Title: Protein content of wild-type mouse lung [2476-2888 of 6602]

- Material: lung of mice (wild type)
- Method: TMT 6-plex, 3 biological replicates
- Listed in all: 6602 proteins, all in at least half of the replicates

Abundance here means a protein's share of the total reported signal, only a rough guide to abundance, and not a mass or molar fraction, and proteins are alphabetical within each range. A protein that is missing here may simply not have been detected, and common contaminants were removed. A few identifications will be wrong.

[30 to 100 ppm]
Alanyl-tRNA editing protein Aarsd1 (Aarsd1); sn-1-specific diacylglycerol lipase ABHD11 (Abhd11); Abl interactor 1 (Abi1); Acyl-CoA-binding domain-containing protein 5 (Acbd5); Acyl-coenzyme A thioesterase 1 (Acot1); Adhesion G protein-coupled receptor L2 (Adgrl2); 2-aminoethanethiol dioxygenase (Ado); ADP-ribosylhydrolase ARH3 (Adprs); Proteasomal ubiquitin receptor ADRM1 (Adrm1); Actin filament-associated protein 1-like 1 (Afap1l1); Mitochondrial inner membrane m-AAA protease component AFG3L2 (Afg3l2); Protein argonaute-1 (Ago1); Ferroptosis suppressor protein 1 (Aifm2); Aldo-keto reductase family 1 member C13 (Akr1c13); RAC-beta serine/threonine-protein kinase (Akt2); Aldehyde dehydrogenase family 16 member A1 (Aldh16a1); Alpha-1,3/1,6-mannosyltransferase ALG2 (Alg2); Dolichyl-phosphate beta-glucosyltransferase (Alg5).
Aminomethyltransferase, mitochondrial (Amt); Anoctamin-10 (Ano10); AP-1 complex subunit mu-2 (Ap1m2); Apoptotic protease-activating factor 1 (Apaf1); Amyloid beta A4 precursor protein-binding family B member 1-interacting protein (Apbb1ip); Apolipoprotein B receptor (Apobr); RNA helicase aquarius (Aqr); ADP-ribosylation factor GTPase-activating protein 1 (Arfgap1); Rho GTPase-activating protein 18 (Arhgap18); Rho GTPase-activating protein 25 (Arhgap25); Rho guanine nucleotide exchange factor 7 (Arhgef7); ADP-ribosylation factor-like protein 8A (Arl8a); Beta-arrestin-1 (Arrb1); Ecto-ADP-ribosyltransferase 4 (Art4); Arf-GAP with SH3 domain, ANK repeat and PH domain-containing protein 1 (Asap1); Activating signal cointegrator 1 complex subunit 3 (Ascc3); Atlastin-2 (Atl2); ATP synthase F(0) complex subunit f, mitochondrial (Atp5mf).
BRISC and BRCA1-A complex member 2 (Babam2); Barrier-to-autointegration factor (Banf1); Apoptosis regulator BAX (Bax); Beclin-1 (Becn1); Bridge-like lipid transfer protein family member 1 (Bltp1); BMP-2-inducible protein kinase (Bmp2k); Vesicle transport protein SEC20 (Bnip1); Lys-63-specific deubiquitinase BRCC36 (Brcc3); Protein BRICK1 (Brk1); Histone-arginine methyltransferase CARM1 (Carm1); Caskin-2 (Caskin2); Caspase-3 (Casp3); Coiled-coil domain-containing protein 25 (Ccdc25); Copper chaperone for superoxide dismutase (Ccs); Leukocyte surface antigen CD47 (Cd47); Cell division cycle protein 23 homolog (Cdc23); Cdc42 effector protein 1 (Cdc42ep1); Cyclin-dependent kinase 17 (Cdk17).
CDK5 regulatory subunit-associated protein 3 (Cdk5rap3); Cyclin-dependent kinase inhibitor 1B (Cdkn1b); Cyclin-dependent kinase 4 inhibitor C (Cdkn2c); MICOS complex subunit Mic19 (Chchd3); Charged multivesicular body protein 2b (Chmp2b); Anamorsin (Ciapin1); CLIP-associating protein 2 (Clasp2); Methylosome subunit pICln (Clns1a); Putative lipid scramblase CLPTM1 (Clptm1); ATP-dependent clpX-like chaperone, mitochondrial (Clpx); Citramalyl-CoA lyase, mitochondrial (Clybl); CCR4-NOT transcription complex subunit 9 (Cnot9); CB1 cannabinoid receptor-interacting protein 1 (Cnrip1); Conserved oligomeric Golgi complex subunit 3 (Cog3); Conserved oligomeric Golgi complex subunit 6 (Cog6); Collagen alpha-1(III) chain (Col3a1); Collagen alpha-2(IV) chain (Col4a2); COP9 signalosome complex subunit 7a (Cops7a).
COP9 signalosome complex subunit 8 (Cops8); Crooked neck-like protein 1 (Crnkl1); Cystatin-C (Cst3); Cleavage stimulation factor subunit 2 (Cstf2); Cleavage stimulation factor subunit 3 (Cstf3); Cystathionine gamma-lyase (Cth); Cullin-4A (Cul4a); CWF19-like protein 1 (Cwf19l1); CYFIP-related Rac1 interactor A (Cyria); Dolichyl-diphosphooligosaccharide--protein glycosyltransferase subunit DAD1 (Dad1); Density-regulated protein (Denr); Deoxyribose-phosphate aldolase (Dera); D-glutamate cyclase, mitochondrial (Dglucy); Dehydrogenase/reductase SDR family member 7B (Dhrs7b); ATP-dependent RNA helicase DHX30 (Dhx30); Exosome complex exonuclease RRP44 (Dis3); H/ACA ribonucleoprotein complex subunit DKC1 (Dkc1); Dynein axonemal heavy chain 5 (Dnah5).
DnaJ homolog subfamily A member 4 (Dnaja4); DnaJ homolog subfamily C member 11 (Dnajc11); DNA (cytosine-5)-methyltransferase 1 (Dnmt1); Dedicator of cytokinesis protein 11 (Dock11); Dolichol-phosphate mannosyltransferase subunit 3 (Dpm3); Dystonin (Dst); tRNA-dihydrouridine(47) synthase [NAD(P)(+)]-like (Dus3l); Dynein light chain roadblock-type 1 (Dynlrb1); Elongation factor 1-alpha 2 (Eef1a2); Eukaryotic translation elongation factor 1 epsilon-1 (Eef1e1); Protein EFR3 homolog A (Efr3a); Eukaryotic translation initiation factor 1 (Eif1); Translation initiation factor eIF2B subunit alpha (Eif2b1); ETS-related transcription factor Elf-1 (Elf1); ER membrane protein complex subunit 3 (Emc3); ER membrane protein complex subunit 8 (Emc8); Band 4.1-like protein 1 (Epb41l1); Enhancer of rudimentary homolog (Erh).
Persulfide dioxygenase ETHE1, mitochondrial (Ethe1); Exocyst complex component 6B (Exoc6b); Exosome complex component 10 (Exosc10); Oxaloacetate tautomerase Fahd2a, mitochondrial (Fahd2a); Protein FAM210A (Fam210a); Protein FAM3C (Fam3c); F-box only protein 4 (Fbxo4); L-fucose kinase (Fcsk); Farnesyl pyrophosphate synthase (Fdps); Fetuin-B (Fetub); FYVE, RhoGEF and PH domain-containing protein 5 (Fgd5); FHF complex subunit HOOK interacting protein 2A (Fhip2a); Peptidyl-prolyl cis-trans isomerase FKBP8 (Fkbp8); Follistatin-related protein 1 (Fstl1); Tissue alpha-L-fucosidase (Fuca1); Frataxin, mitochondrial (Fxn); Galactocerebrosidase (Galc); N-acetylgalactosamine-6-sulfatase (Galns).
Neutral alpha-glucosidase C (Ganc); Transcriptional repressor p66 alpha (Gatad2a); Golgi to ER traffic protein 4 homolog (Get4); Glycerol kinase (Gk); Guanine nucleotide-binding protein G(I)/G(S)/G(O) subunit gamma-2 (Gng2); Glucosamine-6-phosphate deaminase 1 (Gnpda1); GPI-anchor transamidase component GPAA1 (Gpaa1); Glycosylphosphatidylinositol-anchored high density lipoprotein-binding protein 1 (Gpihbp1); GRB2-related adapter protein (Grap); H-2 class II histocompatibility antigen, A-B alpha chain (H2-Aa); H-2 class I histocompatibility antigen, D-B alpha chain (H2-D1); HBS1-like protein (Hbs1l); Hepatoma-derived growth factor-related protein 2 (Hdgfl2); HEAT repeat-containing protein 5B (Heatr5b); E3 ubiquitin-protein ligase HECTD3 (Hectd3); 3'-5' exoribonuclease HELZ2 (Helz2); Hexokinase-3 (Hk3); Hydroxymethylglutaryl-CoA lyase, mitochondrial (Hmgcl).
Hydroxymethylglutaryl-CoA synthase, cytoplasmic (Hmgcs1); Non-histone chromosomal protein HMG-17 (Hmgn2); High mobility group nucleosome-binding domain-containing protein 5 (Hmgn5); HCLS1-binding protein 3 (Hs1bp3); Heat shock 70 kDa protein 13 (Hspa13); Hsp70-binding protein 1 (Hspbp1); Huntingtin (Htt); Interferon-induced helicase C domain-containing protein 1 (Ifih1); Immunoglobulin kappa constant (Igkc); Integrator complex subunit 3 (Ints3); Ras GTPase-activating-like protein IQGAP2 (Iqgap2); IQ motif and SEC7 domain-containing protein 1 (Iqsec1); Interferon regulatory factor 2-binding protein 2 (Irf2bp2); Probable E3 ubiquitin-protein ligase IRF2BPL (Irf2bpl); Isochorismatase domain-containing protein 2A (Isoc2a); Integrin alpha-7 (Itga7); Integrin alpha-L (Itgal); Lysine-specific histone demethylase 1A (Kdm1a).
Kinesin-like protein KIF13A (Kif13a); Kinesin-associated protein 3 (Kifap3); Importin subunit alpha-4 (Kpna3); Kynurenine--oxoglutarate transaminase 1 (Kyat1); Serine beta-lactamase-like protein LACTB, mitochondrial (Lactb); Laminin subunit alpha-2 (Lama2); La-related protein 4B (Larp4b); Lipid droplet-associated hydrolase (Ldah); Lethal(2) giant larvae protein homolog 1 (Llgl1); Leiomodin-1 (Lmod1); Lysophospholipid acyltransferase 5 (Lpcat3); Leucine-rich repeat and calponin homology domain-containing protein 1 (Lrch1); Volume-regulated anion channel subunit LRRC8A (Lrrc8a); Leucine-rich repeat flightless-interacting protein 1 (Lrrfip1); Leucine-rich repeat flightless-interacting protein 2 (Lrrfip2); Latent-transforming growth factor beta-binding protein 2 (Ltbp2); Luc7-like protein 3 (Luc7l3); Cation-dependent mannose-6-phosphate receptor (M6pr).
Core histone macro-H2A.1 (Macroh2a1); Mitogen-activated protein kinase kinase kinase kinase 4 (Map4k4); Mitogen-activated protein kinase 12 (Mapk12); Mitochondrial antiviral-signaling protein (Mavs); Methyl-CpG-binding domain protein 2 (Mbd2); Guanine nucleotide exchange factor DBS (Mcf2l); Mapk-regulated corepressor-interacting protein 1 (Mcrip1); Magnesium-dependent phosphatase 1 (Mdp1); Monoglyceride lipase (Mgll); Mid1-interacting protein 1 (Mid1ip1); Mixed lineage kinase domain-like protein (Mlkl); Molybdenum cofactor biosynthesis protein 1 (Mocs1); 3-mercaptopyruvate sulfurtransferase (Mpst); RNA-binding protein Musashi homolog 2 (Msi2); Metaxin-2 (Mtx2); Musculoskeletal embryonic nuclear protein 1 (Mustn1); Myc target protein 1 (Myct1); Myosin-7B (Myh7b).
Unconventional myosin-If (Myo1f); N-alpha-acetyltransferase 25, NatB auxiliary subunit (Naa25); N-alpha-acetyltransferase 35, NatC auxiliary subunit (Naa35); Arylamine N-acetyltransferase 2 (Nat2); Nuclear cap-binding protein subunit 2 (Ncbp2); Neutrophil cytosol factor 1 (Ncf1); Nuclear receptor coactivator 5 (Ncoa5); Nicastrin (Ncstn); Protein NDNF (Ndnf); NADH dehydrogenase [ubiquinone] 1 alpha subcomplex assembly factor 2 (Ndufaf2); E3 ubiquitin-protein ligase NEDD4-like (Nedd4l); Nipped-B-like protein (Nipbl); NLR family member X1 (Nlrx1); Nucleolar protein 3 (Nol3); Neuroplastin (Nptn); NudC domain-containing protein 1 (Nudcd1); Uridine diphosphate glucose pyrophosphatase NUDT14 (Nudt14); Bis(5'-nucleosyl)-tetraphosphatase [asymmetrical] (Nudt2).
ADP-sugar pyrophosphatase (Nudt5); Protein numb homolog (Numb); Nuclear pore complex protein Nup160 (Nup160); Nuclear pore complex protein Nup214 (Nup214); Nucleoporin NUP35 (Nup35); Nuclear pore complex protein Nup54 (Nup54); Protein O-GlcNAcase (Oga); Oxysterol-binding protein-related protein 6 (Osbpl6); Oxidation resistance protein 1 (Oxr1); Prolyl 3-hydroxylase 1 (P3h1); RNA polymerase II-associated factor 1 homolog (Paf1); Palmdelphin (Palmd); Bifunctional 3'-phosphoadenosine 5'-phosphosulfate synthase 1 (Papss1); Pterin-4-alpha-carbinolamine dehydratase 2 (Pcbd2); mRNA (2'-O-methyladenosine-N(6)-)-methyltransferase (Pcif1); Pericentriolar material 1 protein (Pcm1); PEST proteolytic signal-containing nuclear protein (Pcnp); Ethanolamine-phosphate cytidylyltransferase (Pcyt2).
Programmed cell death protein 4 (Pdcd4); [Pyruvate dehydrogenase [acetyl-transferring]]-phosphatase 1, mitochondrial (Pdp1); Pescadillo homolog (Pes1); Prefoldin subunit 1 (Pfdn1); Prefoldin subunit 6 (Pfdn6); Phosphoglycerate mutase 2 (Pgam2); Geranylgeranyl transferase type-1 subunit beta (Pggt1b); GPI-anchor transamidase (Pigk); GPI-anchor transamidase component PIGS (Pigs); GPI-anchor transamidase component PIGT (Pigt); Phosphatidylinositol 4,5-bisphosphate 3-kinase catalytic subunit alpha isoform (Pik3ca); Phosphatidylinositol 3-kinase regulatory subunit alpha (Pik3r1); Peptidyl-prolyl cis-trans isomerase NIMA-interacting 1 (Pin1); Polycystin-2 (Pkd2); Pleckstrin homology domain-containing family A member 2 (Plekha2); Plasminogen receptor (KT) (Plgrkt); Phospholipid phosphatase 3 (Plpp3); Phospholipid scramblase 1 (Plscr1).
Mitochondrial-processing peptidase subunit alpha (Pmpca); GDP-fucose protein O-fucosyltransferase 1 (Pofut1); Polymerase delta-interacting protein 3 (Poldip3); DNA-directed RNA polymerase II subunit RPB2 (Polr2b); DNA-directed RNA polymerase II subunit RPB7 (Polr2g); Serum paraoxonase/arylesterase 2 (Pon2); Peptidyl-prolyl cis-trans isomerase G (Ppig); Serine/threonine-protein phosphatase PP1-gamma catalytic subunit (Ppp1cc); Serine/threonine-protein phosphatase 2A 65 kDa regulatory subunit A beta isoform (Ppp2r1b); Calcineurin subunit B type 1 (Ppp3r1); Serine/threonine-protein phosphatase 6 regulatory subunit 3 (Ppp6r3); Palmitoyl-protein thioesterase 1 (Ppt1); Peptidylprolyl isomerase domain and WD repeat-containing protein 1 (Ppwd1); Guanine nucleotide-exchange factor SEC12 (Preb); Bone marrow proteoglycan (Prg2); Protein kinase C beta type (Prkcb); Serine/threonine-protein kinase D2 (Prkd2); cGMP-dependent protein kinase 1 (Prkg1).
Protein arginine N-methyltransferase 5 (Prmt5); Pre-mRNA-splicing factor 38B (Prpf38b); Ribose-phosphate pyrophosphokinase 1 (Prps1); Phosphoribosyl pyrophosphate synthase-associated protein 1 (Prpsap1); Protein PRRC2A (Prrc2a); 26S proteasome non-ATPase regulatory subunit 10 (Psmd10); Proteasome activator complex subunit 3 (Psme3); Prostaglandin E synthase 2 (Ptges2); Receptor-type tyrosine-protein phosphatase F (Ptprf); Peptidyl-tRNA hydrolase 2, mitochondrial (Ptrh2); 6-pyruvoyl tetrahydrobiopterin synthase (Pts); Pyrroline-5-carboxylate reductase 2 (Pycr2); Pyrroline-5-carboxylate reductase 3 (Pycr3); Pyrin and HIN domain-containing protein 1 (Pyhin1); Uncharacterized protein C1orf198 homolog (Q8C3W1); Protein C19orf12 homolog (Q8WUR0); Ras-related protein Rab-11B (Rab11b); Ras-related protein Rab-23 (Rab23).
Ras-related protein Rab-25 (Rab25); Ras-related protein Rab-27A (Rab27a); Ras-related protein Rab-2A (Rab2a); Rab-like protein 6 (Rabl6); UV excision repair protein RAD23 homolog A (Rad23a); DNA repair protein RAD50 (Rad50); Ras-related protein Ral-A (Rala); Ras-related protein Rap-2c (Rap2c); Reversion-inducing cysteine-rich protein with Kazal motifs (Reck); Receptor expression-enhancing protein 6 (Reep6); RAB11-binding protein RELCH (Relch); RalBP1-associated Eps domain-containing protein 2 (Reps2); Regulator of G-protein signaling 10 (Rgs10); Rho-related GTP-binding protein RhoB (Rhob); Rho-related GTP-binding protein RhoC (Rhoc); Chaperone Ric-8A (Ric8a); 2-iminobutanoate/2-iminopropanoate deaminase (Rida); RAB7A-interacting MON1-CCZ1 complex subunit 1 (Rimoc1).
Ribonuclease T2-A (Rnaset2a); E3 ubiquitin-protein ligase RNF114 (Rnf114); RNA-binding protein with serine-rich domain 1 (Rnps1); Replication protein A 70 kDa DNA-binding subunit (Rpa1); Replication protein A 32 kDa subunit (Rpa2); Ribulose-phosphate 3-epimerase (Rpe); Large ribosomal subunit protein eL42 (Rpl36a); Ribosomal protein S6 kinase alpha-4 (Rps6ka4); RNA 3'-terminal phosphate cyclase (RtcA); Reticulon-1 (Rtn1); Small COPII coat GTPase SAR1A (Sar1a); Store-operated calcium entry-associated regulatory factor (Saraf); SAM and SH3 domain-containing protein 1 (Sash1); Myotubularin-related protein 5 (Sbf1); Selenocysteine lyase (Scly); Protein scribble homolog (Scrib); Nucleoporin SEH1 (Seh1l); Thioredoxin reductase-like selenoprotein T (Selenot).
Semaphorin-3C (Sema3c); Serine protease inhibitor A3K (Serpina3k); Alpha-2-antiplasmin (Serpinf2); Histone-lysine N-methyltransferase SETD7 (Setd7); Splicing factor 3B subunit 5 (Sf3b5); Sideroflexin-2 (Sfxn2); Delta-sarcoglycan (Sgcd); SH3 and PX domain-containing protein 2B (Sh3pxd2b); Leucine-rich repeat protein SHOC-2 (Shoc2); SID1 transmembrane family member 2 (Sidt2); Long-chain fatty acid transport protein 4 (Slc27a4); Anion exchange protein 2 (Slc4a2); Sodium/hydrogen exchanger 1 (Slc9a1); Stromal membrane-associated protein 1 (Smap1); SWI/SNF-related matrix-associated actin-dependent regulator of chromatin subfamily B member 1 (Smarcb1); SWI/SNF-related matrix-associated actin-dependent regulator of chromatin subfamily D member 2 (Smarcd2); Spermine synthase (Sms); Smoothelin (Smtn).
Synaptosomal-associated protein 23 (Snap23); U5 small nuclear ribonucleoprotein 40 kDa protein (Snrnp40); U1 small nuclear ribonucleoprotein A (Snrpa); Small nuclear ribonucleoprotein F (Snrpf); Sorting nexin-30 (Snx30); Sorting nexin-7 (Snx7); Sortilin-related receptor (Sorl1); Signal peptidase complex subunit 3 (Spcs3); SPRY domain-containing protein 4 (Spryd4); Serine palmitoyltransferase 1 (Sptlc1); Translocon-associated protein subunit alpha (Ssr1); Signal transducing adapter molecule 2 (Stam2); START domain-containing protein 10 (Stard10); Signal transducer and activator of transcription 2 (Stat2); Starch-binding domain-containing protein 1 (Stbd1); Stromal interaction molecule 2 (Stim2); Serine/threonine-protein kinase 25 (Stk25); Striatin (Strn).
Striatin-3 (Strn3); Striatin-4 (Strn4); Syntaxin-7 (Stx7); Syntaxin-8 (Stx8); Synaptopodin-2 (Synpo2); Tapasin-related protein (Tapbpl); TBC1 domain family member 10A (Tbc1d10a); TBC1 domain family member 14 (Tbc1d14); TBC1 domain family member 15 (Tbc1d15); Tectonin beta-propeller repeat-containing protein 1 (Tecpr1); tRNA (guanine(6)-N(2))-methyltransferase THUMP3 (Thumpd3); Mitochondrial import inner membrane translocase subunit TIM50 (Timm50); Bax inhibitor 1 (Tmbim6); Transmembrane emp24 domain-containing protein 3 (Tmed3); Transmembrane protein 33 (Tmem33); Thymosin beta-4 (Tmsb4x); Protein O-mannosyl-transferase TMTC3 (Tmtc3); Target of Myb1 membrane trafficking protein (Tom1).
Torsin-1A-interacting protein 2 (Tor1aip2); Apoptosis-stimulating of p53 protein 2 (Tp53bp2); Trafficking protein particle complex subunit 12 (Trappc12); E3 ubiquitin-protein ligase TRIM32 (Trim32); Multifunctional methyltransferase subunit TRM112-like protein (Trmt112); Tetraspanin-7 (Tspan7); Tetratricopeptide repeat protein 7B (Ttc7b); Tubulin beta-4A chain (Tubb4a); Thioredoxin-interacting protein (Txnip); Splicing factor U2AF 35 kDa subunit (U2af1); Ubiquitin-conjugating enzyme E2 variant 2 (Ube2v2); Ubiquitin conjugation factor E4 A (Ube4a); Ubiquitin conjugation factor E4 B (Ube4b); E3 ubiquitin-protein ligase UBR2 (Ubr2); UBX domain-containing protein 6 (Ubxn6); Uridine 5'-monophosphate synthase (Umps); Uroplakin-1b (Upk1b); Ubiquitin carboxyl-terminal hydrolase 15 (Usp15).
Ubiquitin carboxyl-terminal hydrolase 8 (Usp8); Vesicle-associated membrane protein 7 (Vamp7); Vascular cell adhesion protein 1 (Vcam1); Vacuolar protein sorting-associated protein 26C (Vps26c); Vacuolar protein sorting-associated protein 28 homolog (Vps28); Wings apart-like protein homolog (Wapl); WW domain-binding protein 11 (Wbp11); WD repeat-containing protein 13 (Wdr13); WD repeat-containing protein 26 (Wdr26); Wolframin (Wfs1); Pre-mRNA-splicing factor SYF1 (Xab2); Transcriptional coactivator YAP1 (Yap1); YTH domain-containing family protein 3 (Ythdf3); Protein archease (Zbtb8os); Zinc finger CCCH domain-containing protein 4 (Zc3h4); Zinc finger protein 512 (Znf512); Centromere/kinetochore protein zw10 homolog (Zw10).